CBL2, Calcineurin B-like protein 2 in Arabidopsis thaliana

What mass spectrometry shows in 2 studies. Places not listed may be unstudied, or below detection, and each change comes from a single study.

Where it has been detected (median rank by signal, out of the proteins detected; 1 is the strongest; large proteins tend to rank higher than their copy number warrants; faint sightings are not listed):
- whole plant | #5400 of 10000 (1 study)

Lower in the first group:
- 48 h white light vs 0 h (etiolated) — whole seedlings of Arabidopsis thaliana Col-0 grown 3 days in the dark — 2.8× (n=3)
- 72 h white light vs 0 h (etiolated) — whole seedlings of Arabidopsis thaliana Col-0 grown 3 days in the dark — 2.7× (n=3)
- 96 h white light vs 0 h (etiolated) — whole seedlings of Arabidopsis thaliana Col-0 grown 3 days in the dark — 3.4× (n=3)